Psmc6 26S proteasome regulatory subunit 10B, Rattus norvegicus

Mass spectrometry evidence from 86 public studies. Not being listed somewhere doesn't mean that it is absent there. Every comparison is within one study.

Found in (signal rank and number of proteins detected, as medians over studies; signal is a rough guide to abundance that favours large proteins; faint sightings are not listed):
spermatids | rank 240 of 4200 (1 study)
spermatocytes | rank 260 of 4300 (1 study)
cortical neurons | rank 280 of 3300 (2 studies, 280 to 290)
cardiac fibroblasts | rank 300 of 2800 (1 study)
cultured neuronal cells | rank 480 of 6300 (1 study)
heart primordium | rank 520 of 7200 (1 study)
INS-1E cells | rank 510 of 6300 (2 studies, 320 to 700)
primitive heart tube | rank 550 of 7100 (1 study)
prostate | rank 420 of 3900 (1 study)
INS-1 cells | rank 480 of 5000 (1 study)
visual cortex | rank 320 of 1900 (1 study)
NR8383 cells | rank 560 of 6000 (1 study)
R28 cells | rank 480 of 4200 (1 study)
PC12 cells | rank 450 of 3700 (2 studies, 330 to 570)
thymus | rank 460 of 3800 (1 study)
cardiomyocytes | rank 500 of 4000 (3 studies, 270 to 520)
Sertoli cells | rank 530 of 4400 (1 study)
left atrium | rank 600 of 5600 (1 study)
neurointermediate lobe of pituitary | rank 700 of 7400 (2 studies, 580 to 810)
right atrium | rank 630 of 5700 (1 study)
astrocytes | rank 390 of 2200 (2 studies, 360 to 430)
frontal cortex | rank 690 of 5800 (2 studies, 530 to 850)
left ventricle | rank 680 of 5400 (1 study)
spinal dorsal horn | rank 380 of 1700 (1 study)
right ventricle | rank 700 of 5300 (1 study)
cerebrospinal fluid | rank 320 of 990 (1 study)
oligodendrocyte precursor cells | rank 640 of 3400 (1 study)
RCS cells | rank 660 of 3400 (1 study)
cardiomyocyte-neuron co-culture | rank 580 of 2500 (1 study)
bone marrow mesenchymal stromal cells | rank 1000 of 7300 (1 study)
lung | rank 1100 of 7600 (2 studies, 910 to 1200)
skeletal muscle | rank 740 of 3400 (1 study)
testis | rank 840 of 4400 (2 studies, 560 to 1100)
ovary | rank 690 of 2400 (1 study)
C6 cells | rank 400 of 770 (1 study)
liver | rank 880 of 3500 (7 studies, 500 to 1100)
heart left ventricle | rank 850 of 3300 (4 studies, 710 to 1400)
hippocampus | rank 1000 of 4600 (8 studies, middle half 920 to 1300)
neocortex | rank 890 of 3300 (1 study)
spinal cord | rank 1300 of 6700 (2 studies, 880 to 1700)
atrial cardiomyocytes | rank 1100 of 4400 (1 study)
medial amygdala | rank 1100 of 4500 (1 study)
cerebellum molecular layer | rank 1200 of 5100 (1 study)
kidney tubules | rank 1300 of 5900 (1 study)
primary hepatocytes | rank 800 of 2200 (1 study)
plantaris muscle | rank 590 of 1100 (1 study)
blood | rank 670 of 1400 (1 study)
cerebral cortex | rank 1100 of 3900 (1 study)
cerebellar white matter | rank 1300 of 4900 (1 study)
nucleus accumbens | rank 1500 of 5900 (2 studies, 1100 to 1800)
heart | rank 1100 of 3200 (8 studies, middle half 930 to 1100)
colon | rank 820 of 1800 (1 study)
kidney | rank 1400 of 5100 (3 studies, 960 to 1400)
glomerulus | rank 1600 of 6200 (1 study)
medial prefrontal cortex | rank 1500 of 4500 (1 study)
brain | rank 1400 of 3300 (5 studies, 540 to 1600)
trigeminal ganglion | rank 1800 of 4800 (1 study)
submandibular gland | rank 3000 of 4700 (1 study)

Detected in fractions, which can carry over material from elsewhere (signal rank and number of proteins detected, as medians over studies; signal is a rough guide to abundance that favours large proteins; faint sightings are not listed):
brain, synaptic vesicles | rank 210 of 3200 (1 study)
INS-1E cells, cytoplasm | rank 490 of 6800 (1 study)
liver, microsomes | rank 520 of 5400 (1 study)
cultured neuronal cells, culture medium | rank 450 of 2900 (1 study)
cardiomyocytes, membranes and myofilaments | rank 360 of 1500 (1 study)
L6 myoblasts, membranes | rank 810 of 6200 (1 study)
INS-1E cells, membranes | rank 1100 of 9300 (1 study)
frontal cortex, synaptosomes | rank 1100 of 6700 (1 study)
INS-1E cells, nucleus | rank 2800 of 9300 (1 study)

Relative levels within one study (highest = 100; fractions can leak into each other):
fractions of INS-1E cells: cytoplasm 100, whole 50, membranes 30, nucleus 8

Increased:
7-day myotubes vs undifferentiated myoblasts [membrane-enriched fraction of rat L6 myoblast cell line differentiated into myotubes]: 1.4x (n=3)

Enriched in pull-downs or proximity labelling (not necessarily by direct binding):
vinculin pull-down vs IgG control [immunoprecipitates from cultured rat cardiomyocytes]: quantified only in Vinculin IP (n=3)
biotinylated (+H2O2) vs non-activated (-H2O2) Cavβ2b-APEX2 pull-down [streptavidin pull-downs from adult rat cardiomyocytes expressing Cavβ2b-V5-APEX2, treated with biotin-phenol]: quantified only in with H2O2 (n=3)
PDE2A2-mCherry pull-down vs mCherry alone [RFP-Trap pull-downs from neonatal rat ventricular myocytes]: 3.5x (n=3)
PDE3A1-mCherry pull-down vs mCherry alone [RFP-Trap pull-downs from neonatal rat ventricular myocytes]: 24x (n=3)
PDE3A2-mCherry pull-down vs mCherry alone [RFP-Trap pull-downs from neonatal rat ventricular myocytes]: 2.3x (n=3)

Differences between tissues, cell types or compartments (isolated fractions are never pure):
cytoplasm vs total lysate [Rattus norvegicus INS-1E cells]: 1.6x higher (n=3)
membrane fraction vs total lysate [Rattus norvegicus INS-1E cells]: 2x lower (n=3)
nucleus vs total lysate [Rattus norvegicus INS-1E cells]: 6.2x lower (n=3)
testis vs kidney [Rattus norvegicus]: 1.6x higher (n=4)